# Znf609 Zinc finger protein 609, Mus musculus [Q8BZ47]

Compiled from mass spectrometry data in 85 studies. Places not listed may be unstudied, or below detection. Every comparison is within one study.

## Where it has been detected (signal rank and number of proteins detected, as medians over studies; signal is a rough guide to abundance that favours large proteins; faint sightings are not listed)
frontal cortex	#980 of 4200 (1 study)
primary neurons	#2400 of 9200 (1 study)
MutuDC cells	#2400 of 6400 (1 study)
inhibitory forebrain neurons	#1800 of 3800 (1 study)
embryo head	#2800 of 7400 (1 study)
spermatogonia	#2500 of 5900 (2 studies, 1900 to 3200)
gastruloids	#2400 of 5000 (1 study)
BV-2 cells	#2700 of 6100 (2 studies)
cortical neurons	#2800 of 6200 (4 studies, 1900 to 4200)
Th17 cells	#2800 of 6000 (1 study)
cortical neurons (Mus musculus with West Nile virus)	#2600 of 4800 (1 study)
round spermatids	#3100 of 7000 (1 study)
lymph node T cells	#3100 of 7000 (1 study)
bone marrow inflammatory monocytes	#3100 of 6700 (1 study)
retina	#3400 of 7300 (3 studies, 2500 to 4700)
spermatocytes	#3500 of 7000 (1 study)
E0771 cells	#3300 of 6000 (1 study)
Th2 cells	#3600 of 7200 (1 study)
MH22a cells	#3500 of 6300 (1 study)
neuroblastoma tumor	#4000 of 8200 (2 studies, 3600 to 4400)
head	#3400 of 5800 (1 study)
posterior presomitic mesoderm	#3900 of 7400 (1 study)
anterior presomitic mesoderm	#4000 of 7500 (1 study)
embryonic fibroblasts	#4100 of 7700 (3 studies, 3700 to 5300)
embryo	#3500 of 5700 (1 study)
blood progenitor cells	#4300 of 8300 (1 study)
neocortex	#3400 of 5100 (1 study)
somites	#4200 of 7500 (1 study)
mini-oocytes	#3800 of 6000 (1 study)
colon epithelium (Mus musculus with Citrobacter rodentium)	#3900 of 6300 (1 study)
CGR8 cells	#3800 of 6000 (1 study)
embryonic stem cells	#4000 of 6800 (7 studies, 2700 to 4800)
B16-F10 cells	#4300 of 7400 (1 study)
kidney	#4200 of 6700 (2 studies, 3900 to 4500)
hepatoma cells	#4800 of 8600 (1 study)
pluripotent stem cells	#4400 of 7000 (1 study)
Hepa 1-6 cells	#4700 of 7800 (1 study)
CD8+ T cells	#4700 of 7300 (2 studies, 4600 to 4800)
pancreatic cancer cells	#4600 of 7100 (1 study)
ovary	#4900 of 7900 (1 study)
colon epithelial cells	#4600 of 6800 (1 study)
B cells	#5200 of 7500 (1 study)
testis	#5900 of 9600 (2 studies, 5000 to 6800)
lung	#5800 of 9100 (2 studies, 5800 to 5900)

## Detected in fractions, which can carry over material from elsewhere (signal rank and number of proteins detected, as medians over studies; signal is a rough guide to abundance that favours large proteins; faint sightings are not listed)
embryonic stem cells, chromatin	#850 of 2900 (1 study)

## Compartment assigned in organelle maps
nucleus, including nuclear pore complex	cortical neurons
nuclear pore complex/nuclear	primary neurons

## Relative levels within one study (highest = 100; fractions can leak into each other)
fractions of neural stem cells: nucleus 100, whole 42, cytosol 33

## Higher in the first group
CD8+ T cells from wild-type mice; CD3/CD28 stimulation for 48 h vs not stimulated, Foxk1 knockout: 4.2× (n=4)
mouse embryonic stem cells (E14TG2a) differentiated towards epiblast-like cells; 48 h of epiblast-like cell induction vs untreated: 2× (n=4)
mouse embryonic stem cells (E14TG2a) differentiated towards epiblast-like cells; 72 h of epiblast-like cell induction vs untreated: 2.7× (n=4)
female 1.8 XX mouse embryonic stem cells; XO vs XX wild type: 1.5× (n=6)
immortalized adult-derived mouse microglial (IMG) cells; interleukin-4 (24 h) vs untreated, in wild type cells: 2.1× (n=3)
immortalized adult-derived mouse microglial (IMG) cells; interleukin-4 (24 h) vs untreated, in Kdm5b knockout cells: 1.9× (n=3)
intestinal epithelial cells isolated from the colon of mice; wild-type Citrobacter rodentium infection vs uninfected: 1.5× (n=2)
cultured primary mouse mast cells; IL-4 vs untreated: 1.8× (n=4)
cultured primary mouse mast cells; IgE and IL-4 vs untreated: 1.9× (n=4)

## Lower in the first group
primary B cells from mouse lymph nodes, activated in culture; rapamycin vs no rapamycin, both with anti-IgM + anti-CD40 + IL-4: quantified only in IgM+CD40+IL-4 (n=3)
cytoplasmic fraction of bone marrow cells from INR leukemic mice co-cultured with bone marrow endothelial cells; Compound 27 Elovl1 inhibitor (5 days) vs vehicle: 2.1× (n=3)
brain of C57BL/6J mice; 4 weeks vs 1 week of age: 2.4× (n=9)
immortalized mouse embryonic fibroblasts; Lonp1 siRNA knockdown (48 h) vs non-targeting siRNA: quantified only in control (n=3)
immortalized mouse embryonic fibroblasts; Clpp knockout plus Lonp1 knockdown vs control: quantified only in control (n=3)
mouse Hepa1-6 hepatoma cells; 6-AN/Cys@ZIF-8 (24 h) vs untreated: 2.2× (n=4)
oocytes isolated from mouse ovaries; postnatal day 5 vs day 2: 3.4× (n=6)
spleen of C57BL/6J mice; 4 weeks vs 1 week of age: 1.9× (n=10)

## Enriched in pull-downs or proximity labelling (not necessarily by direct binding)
streptavidin pull-downs from mouse embryonic stem cells stably expressing BirA* fusion proteins; BirA*-LSD1 pull-down vs BirA*-NLS, before retinoic acid: 2.4× (n=4)
streptavidin pull-downs from mouse embryonic stem cells stably expressing BirA* fusion proteins; BirA*-LSD1 pull-down vs BirA*-NLS, retinoic acid for 24 h: 2.8× (n=4)
streptavidin pull-downs from mouse embryonic stem cells stably expressing BirA* fusion proteins; BirA*-LSD1 pull-down vs BirA*-NLS, retinoic acid for 66 h: 2.7× (n=4)
streptavidin pull-downs of biotinylated proteins from nuclei of mouse embryonic stem cells; full-length ZFP57-TurboID pull-down vs TurboID alone: 3× (n=4)
anti-GFP pull-downs from nuclear extracts of mouse E14 embryonic stem cells; SPIC-GFP pull-down vs wild-type control pull-down, 2i inhibitors and LIF for 3 days: 14× (n=3)
streptavidin pull-downs from mouse embryonic stem cells expressing a p300 proximity-labelling fusion; biotin-labelled p300 proximity pull-down vs no-biotin control: 120× (n=6)
streptavidin pull-downs from mouse embryonic stem cells; mTurbo-RBM7 (10 min biotin) vs untagged cells (10 min biotin): quantified only in RBM7 10 min (n=3)
streptavidin pull-downs from mouse gastruloids expressing a p300 proximity-labelling fusion; biotin-labelled p300 proximity pull-down vs no-biotin control: 3.9× (n=3)
anti-E2f4 and control IgG immunoprecipitates from mouse p19/Nras cells; E2f4 antibody pull-down vs control IgG pull-down, in Trim33 wild-type cells: quantified only in WT E2f4 IP (n=3)
anti-KLF5 and control IgG immunoprecipitations from mouse trophoblast stem cells; KLF5 antibody pull-down vs IgG control: quantified only in TSC KLF5 (n=3)

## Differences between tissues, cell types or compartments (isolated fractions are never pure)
mouse neural stem cells; nucleus vs whole cell input: 2.4× higher (n=4)
mouse neural stem cells; nucleus vs cytosol: 3× higher (n=4)

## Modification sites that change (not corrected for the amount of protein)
S1057 phosphorylation (Q8BZ47): mouse 3T3-L1 adipocytes differentiated in culture; chronic insulin vs untreated, both insulin-stimulated: 1.6× higher (n=4)
S1057 phosphorylation (Q8BZ47): ULK1/ULK2 double knockout mouse embryonic fibroblasts; HBSS starvation (1 h) vs fed DMEM, in ULK1-re-expressing cells: 1.8× lower (n=5)
S1057 phosphorylation (Q8BZ47): mouse embryonic stem cells (E14TG2a) differentiated towards epiblast-like cells; 72 h of epiblast-like cell induction vs untreated: 2.7× higher (n=4)
S1287 phosphorylation (Q8BZ47): mouse Ba/F3 pro-B cells expressing JAK2; ruxolitinib and EPO vs EPO alone, wild-type JAK2: 2.1× higher (n=4)
S1287 phosphorylation (Q8BZ47): mouse Ba/F3 pro-B cells expressing JAK2 V617F; Ybx1 shRNA knockdown vs non-targeting shRNA: 1.9× lower (n=4)
S1315 phosphorylation (Q8BZ47): mouse Ba/F3 pro-B cells expressing JAK2; JAK2 V617F vs wild-type JAK2, both untreated: quantified only in V617F untreated (n=4)
S1315 phosphorylation (Q8BZ47): mouse Ba/F3 pro-B cells expressing JAK2; EPO vs untreated, wild-type JAK2: quantified only in WT EPO (n=4)
S1315 phosphorylation (Q8BZ47): mouse embryonic stem cells (E14TG2a) differentiated towards epiblast-like cells; 72 h of epiblast-like cell induction vs untreated: 3× higher (n=4)
S358 phosphorylation (Q8BZ47): mouse Ba/F3 pro-B cells expressing JAK2; JAK2 V617F vs wild-type JAK2, both untreated: 2.4× lower (n=4)
S358 phosphorylation (Q8BZ47): mouse Ba/F3 pro-B cells expressing JAK2 V617F; MEK inhibitor vs DMSO: 1.8× higher (n=4)
S361 phosphorylation (Q8BZ47): mouse Ba/F3 pro-B cells expressing JAK2; JAK2 V617F vs wild-type JAK2, both untreated: 2.2× lower (n=4)
S361 phosphorylation (Q8BZ47): mouse Ba/F3 pro-B cells expressing JAK2; ruxolitinib and EPO vs EPO alone, wild-type JAK2: 1.7× higher (n=4)
S361 phosphorylation (Q8BZ47): mouse Ba/F3 pro-B cells expressing JAK2 V617F; MEK inhibitor vs DMSO: 1.8× higher (n=4)
S361 phosphorylation (Q8BZ47): mouse Ba/F3 pro-B cells expressing JAK2 V617F; Ybx1 shRNA knockdown vs non-targeting shRNA: 1.5× lower (n=4)
S413 phosphorylation (Q8BZ47): mouse 3T3-L1 adipocytes differentiated in culture; insulin (100 nM, 10 min) vs no insulin, in control cells: 5.9× higher (n=6)
S413 phosphorylation (Q8BZ47): mouse 3T3-L1 adipocytes differentiated in culture; insulin (100 nM, 10 min) vs no insulin, in dexamethasone-treated cells: 3.3× higher (n=4)
S413 phosphorylation (Q8BZ47): mouse 3T3-L1 adipocytes differentiated in culture; insulin (100 nM, 10 min) vs no insulin, in TNF-treated cells: 4.9× higher (n=4)
S413 phosphorylation (Q8BZ47): mouse 3T3-L1 adipocytes differentiated in culture; insulin (100 nM, 10 min) vs no insulin, in MPQ-treated cells: 6.8× higher (n=4); this study has 2 more such comparisons
S413 phosphorylation (Q8BZ47): mouse Ba/F3 cells expressing FLT3-ITD with the insertion in the juxtamembrane domain; quizartinib (24 h) vs untreated: 2.1× lower (n=4)
S413 phosphorylation (Q8BZ47): cortex of 4-6 week-old mice; TrkC D240A;D242A knock-in vs wild type: 1.8× lower (n=4)
S413 phosphorylation (Q8BZ47): ULK1/ULK2 double knockout mouse embryonic fibroblasts; HBSS starvation (1 h) vs fed DMEM, in ULK1-re-expressing cells: 2.6× lower (n=5)
S413 phosphorylation (Q8BZ47): hippocampus of adult male C57BL/6N mice; pilocarpine-induced status epilepticus vs mock treatment, both 4 h after, diazepam given to both: 2× higher (n=4)
S433 phosphorylation (Q8BZ47): cortex of 4-6 week-old mice; TrkC D240A;D242A knock-in vs wild type: 1.3× lower (n=4)
S433 phosphorylation (Q8BZ47): Erk1-knockout, Erk2-null mouse embryonic stem cells expressing analogue-sensitive Erk2 Q103A and inducible cRAF-ErT2; 4OHT induction of cRAF-ErT2 (2 h) vs non-induced, both with DMSO: 2.4× lower (n=3)
S433 phosphorylation (Q8BZ47): Erk1-knockout, Erk2-null mouse embryonic stem cells expressing analogue-sensitive Erk2 Q103A and inducible cRAF-ErT2; 1-NM-PP1 vs DMSO pretreatment, both with 4OHT induction: 2.5× higher (n=3)
S467 phosphorylation (Q8BZ47): mouse 3T3-L1 adipocytes differentiated in culture; insulin (100 nM, 10 min) vs no insulin, in control cells: quantified only in control insulin (n=6)
S467 phosphorylation (Q8BZ47): mouse 3T3-L1 adipocytes differentiated in culture; insulin (100 nM, 10 min) vs no insulin, in dexamethasone-treated cells: quantified only in dex insulin (n=4)
S467 phosphorylation (Q8BZ47): mouse 3T3-L1 adipocytes differentiated in culture; insulin (100 nM, 10 min) vs no insulin, in MPQ-treated cells: quantified only in MPQ insulin (n=4)
S467 phosphorylation (Q8BZ47): mouse Ba/F3 pro-B cells expressing JAK2 V617F; Ybx1 shRNA knockdown vs non-targeting shRNA: 1.5× lower (n=4)
S467 phosphorylation (Q8BZ47): mouse Ba/F3 cells expressing FLT3-ITD with the insertion in the juxtamembrane domain; quizartinib (24 h) vs untreated: 2.8× lower (n=4)
S467 phosphorylation (Q8BZ47): ULK1/ULK2 double knockout mouse embryonic fibroblasts; HBSS starvation (1 h) vs fed DMEM, in ULK1-re-expressing cells: 8.3× lower (n=5)
S467 phosphorylation (UID52272): mouse IB10 embryonic stem cells; 0.1 Gy X-rays vs unirradiated, 24 h after irradiation: 1.8× higher (n=6)
S470 phosphorylation (UID122987): mouse IB10 embryonic stem cells; 1 Gy X-rays vs unirradiated, 5 min after irradiation: 1.5× higher (n=6)
S491 phosphorylation (Q8BZ47): mouse Ba/F3 pro-B cells expressing JAK2; JAK2 V617F vs wild-type JAK2, both untreated: 1.7× lower (n=4)
S559 phosphorylation (Q8BZ47): mouse 3T3-L1 adipocytes differentiated in culture; chronic insulin vs untreated, both insulin-stimulated: 1.5× higher (n=4)
S575 phosphorylation (Q8BZ47): quiescent primary lung fibroblasts from mice, grown to confluence in culture; 32 °C vs 37 °C, both in 350 mOsm/l medium: 1.3× lower (n=2)
S577 phosphorylation (Q8BZ47): mouse 3T3-L1 adipocytes differentiated in culture; chronic insulin vs untreated, both insulin-stimulated: 1.5× higher (n=4)
S577 phosphorylation (Q8BZ47): mouse Ba/F3 pro-B cells expressing JAK2; EPO vs untreated, wild-type JAK2: 1.6× lower (n=4)
S577 phosphorylation (Q8BZ47): quiescent primary lung fibroblasts from mice, grown to confluence in culture; 32 °C vs 37 °C, both in 350 mOsm/l medium: 1.3× lower (n=2)
S579 phosphorylation (Q8BZ47): quiescent primary lung fibroblasts from mice, grown to confluence in culture; 32 °C vs 37 °C, both in 350 mOsm/l medium: 1.3× lower (n=2)
S604 phosphorylation (Q8BZ47): ULK1/ULK2 double knockout mouse embryonic fibroblasts; HBSS starvation (1 h) vs fed DMEM, in ULK1-re-expressing cells: 1.7× lower (n=5)
S742 phosphorylation (Q8BZ47): ULK1/ULK2 double knockout mouse embryonic fibroblasts; HBSS starvation (1 h) vs fed DMEM, in ULK1-re-expressing cells: 1.7× lower (n=5)
S742 phosphorylation (Q8BZ47): mouse embryonic stem cells (E14TG2a) differentiated towards epiblast-like cells; 72 h of epiblast-like cell induction vs untreated: 2× higher (n=4)
S803 phosphorylation (Q8BZ47): mouse Ba/F3 pro-B cells expressing JAK2; JAK2 V617F vs wild-type JAK2, both untreated: 1.8× lower (n=4)
S841 phosphorylation (Q8BZ47): mouse embryonic stem cells grown in SILAC medium; etoposide (0.5 µM, 4 h) vs untreated: 2.1× lower (n=2)
S841 phosphorylation (Q8BZ47): quiescent primary lung fibroblasts from mice, grown to confluence in culture; 32 °C vs 37 °C, both in 350 mOsm/l medium: 1.4× higher (n=2)
T360 phosphorylation (Q8BZ47): mouse 3T3-L1 adipocytes differentiated in culture; insulin (100 nM, 10 min) vs no insulin, in TNF-treated cells: 2.5× lower (n=4)
T721 phosphorylation (Q8BZ47): ULK1/ULK2 double knockout mouse embryonic fibroblasts; HBSS starvation (1 h) vs fed DMEM, in ULK1-re-expressing cells: 2× lower (n=5)
T745 phosphorylation (Q8BZ47): mouse embryonic stem cells (E14TG2a) differentiated towards epiblast-like cells; 72 h of epiblast-like cell induction vs untreated: 2× higher (n=4)